== LOC100500307 – Uncharacterized protein in Glycine max ==

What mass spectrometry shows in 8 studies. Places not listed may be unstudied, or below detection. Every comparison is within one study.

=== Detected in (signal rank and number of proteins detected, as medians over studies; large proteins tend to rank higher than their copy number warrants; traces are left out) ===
* alternative protein food	rank 77 of 4300 (1 study)
* tofu	rank 70 of 1300 (1 study)
* seed	rank 130 of 1800 (2 studies, 62 to 190)
* tempeh (microbial community with Glycine max)	rank 97 of 1100 (1 study)
* soy milk	rank 44 of 160 (1 study)
* miso (microbial community with Glycine max)	rank 120 of 1200 (1 study)
* radicle	rank 1500 of 3100 (1 study)
* root	rank 2000 of 5500 (1 study)

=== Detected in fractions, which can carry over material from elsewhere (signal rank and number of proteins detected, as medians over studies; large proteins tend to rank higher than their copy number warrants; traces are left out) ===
* seed, protein isolate	rank 66 of 220 (1 study)

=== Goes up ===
* 50 mM CaCl2 vs water — radicles of germinating soybean seeds — 2.1x (n=3)
* flooding (2 days) vs non-flooded, in mutant line — roots including hypocotyl of 4-day-old soybean seedlings, flooding-tolerant mutant line — 2.3x (n=3)